== At1g22410 (Phospho-2-dehydro-3-deoxyheptonate aldolase) in Arabidopsis thaliana ==

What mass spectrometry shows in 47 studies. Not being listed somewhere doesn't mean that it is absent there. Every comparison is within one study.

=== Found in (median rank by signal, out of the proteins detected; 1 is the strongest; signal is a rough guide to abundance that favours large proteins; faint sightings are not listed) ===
• root: #450 of 6600 (5 studies, 280 to 1800)
• embryo: #590 of 1900 (1 study)
• seedling: #1100 of 4000 (17 studies, middle half 940 to 1500)
• mature pollen: #1100 of 3700 (1 study)
• rosette: #1200 of 4000 (2 studies, 450 to 1900)
• cultured cells: #1300 of 4700 (2 studies, 1000 to 1600)
• shoot: #1400 of 4800 (4 studies, 380 to 1800)
• whole plant: #1400 of 4600 (5 studies, 620 to 2800)
• cell suspension culture: #1700 of 4800 (1 study)
• seedling (Arabidopsis thaliana with Actinacidiphila cocklensis): #1200 of 2400 (1 study)
• leaf: #1600 of 3400 (4 studies, 1400 to 2500)
• seedling (Arabidopsis thaliana with Actinacidiphila bryophytorum): #1300 of 2400 (1 study)
• leaf epidermis: #2200 of 3700 (1 study)
• leaf epidermis (Arabidopsis thaliana with Fusarium graminearum): #2300 of 3600 (1 study)
• seed: #5000 of 7800 (1 study)

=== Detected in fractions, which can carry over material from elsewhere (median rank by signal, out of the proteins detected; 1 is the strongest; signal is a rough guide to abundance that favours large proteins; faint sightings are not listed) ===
• cultured cells, clathrin-coated vesicles: #500 of 3400 (1 study)
• inflorescence, nuclei-enriched extract: #530 of 3200 (1 study)
• root, plasma membrane: #960 of 4800 (1 study)

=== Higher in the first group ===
• phosphite vs phosphate-starved — Arabidopsis thaliana suspension cell cultures — 1.7x (n=4)
• pNHP1 line vs wild type — leaves of 28-day-old Arabidopsis thaliana plants — 1.6x (n=3)
• pNHP2 line vs wild type — leaves of 28-day-old Arabidopsis thaliana plants — 1.5x (n=3)
• imbibed (48 h) vs after-ripened seeds, monosomal fraction — seeds of Arabidopsis thaliana accession Col-0 — 9.2x (n=3)
• clpc1 mutant vs wild type — seedlings of Arabidopsis thaliana Col-0 — 3.2x (n=3)
• gun1-101 clpc1 double mutant (20 days) vs wild type (11 days) — seedlings of Arabidopsis thaliana Col-0 — 3.5x (n=3)
• 150 mM NaCl for 2 days vs untreated, in Col-0 — seedlings of Arabidopsis thaliana Col-0 — 1.5x (n=3)
• proUBQ10::sfGFP-MfnG (OMY-producing) vs wild type — shoots of 14-day-old Arabidopsis thaliana seedlings grown on MS Gelzan plates — 1.8x (n=3)

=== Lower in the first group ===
• simultaneous copper and iron deficiency vs control — rosette leaves of hydroponically grown Arabidopsis thaliana Col-0 plants — quantified only in control (n=4)
• Cvi-0 vs Col-0, imbibed seeds, monosomal fraction — seeds of Arabidopsis thaliana accession Cvi-0 vs seeds of Arabidopsis thaliana accession Col-0 — 11x (n=3)
• Cvi-0 vs Col-0, imbibed seeds, polysomal fraction — seeds of Arabidopsis thaliana accession Cvi-0 vs seeds of Arabidopsis thaliana accession Col-0 — 20x (n=3)
• cycloheximide (24 h) vs no cycloheximide (24 h), wild type — 15-day-old Arabidopsis thaliana Col-0 seedlings grown on MS agar with 1% sucrose — 3.2x (n=5)
• carbon starvation vs control with carbon — Arabidopsis thaliana Col-0 plants — 4.8x (n=4)
• carbon starvation vs control with carbon, in atg5 knockout — Arabidopsis thaliana plants — 3.4x (n=4)
• carbon starvation vs control with carbon, in atg7 knockout — Arabidopsis thaliana plants — 4.5x (n=4)
• carbon starvation vs control with carbon, in atg8 nine-gene mutant — Arabidopsis thaliana plants — 3.1x (n=4)

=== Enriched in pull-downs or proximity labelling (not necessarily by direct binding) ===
• SWP73B-YFP pull-down vs YFP-only control — anti-GFP pull-downs from three-week-old Arabidopsis thaliana plants — 2.9x (n=6)
• SWP73A-YFP pull-down vs YFP-only control — anti-GFP pull-downs from three-week-old Arabidopsis thaliana plants — 2.9x (n=6)